## Tc00.1047053509247.30 (CCR4-NOT transcription complex subunit 1) in Trypanosoma cruzi [Q4D6H3]

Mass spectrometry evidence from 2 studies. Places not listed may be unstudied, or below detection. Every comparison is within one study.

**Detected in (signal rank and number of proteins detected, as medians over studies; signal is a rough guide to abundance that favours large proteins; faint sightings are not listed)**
amastigotes: rank 470 of 4700 (1 study)
epimastigotes: rank 780 of 7500 (1 study)
trypomastigotes: rank 640 of 3400 (1 study)
cultured cells: rank 980 of 1900 (1 study)
cultured cells: rank 1100 of 1900 (1 study)